fancm – FA complementation group M L homeolog, Xenopus laevis [D5MDW0]

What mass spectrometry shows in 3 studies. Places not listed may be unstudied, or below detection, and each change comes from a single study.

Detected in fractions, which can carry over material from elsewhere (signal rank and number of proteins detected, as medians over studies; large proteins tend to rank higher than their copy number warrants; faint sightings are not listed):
egg extract, chromatin; rank 71 of 1200 (1 study)

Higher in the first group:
sperm chromatin re-isolated from Xenopus laevis egg extract; UV-C irradiated DNA vs untreated DNA: 2.9× (n=4)
chromatin-bound proteins from sperm chromatin incubated in Xenopus laevis egg extract; UV-C (2000 J/m2) treated vs untreated sperm chromatin, both in mock-depleted extract: 1.9× (n=4)

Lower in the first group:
chromatin-bound proteins from sperm chromatin incubated in Xenopus laevis egg extract; Polk depletion vs mock depletion, on UV-C treated sperm chromatin: 5.3× (n=4)

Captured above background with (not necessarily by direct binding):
antibody pull-downs from Xenopus laevis egg extract; SCAI-C antibody pull-down vs control IgG: quantified only in SCAI-C (n=4)
DNA-bead pull-downs from Xenopus laevis egg extract; DNA beads vs control: 33× (n=4)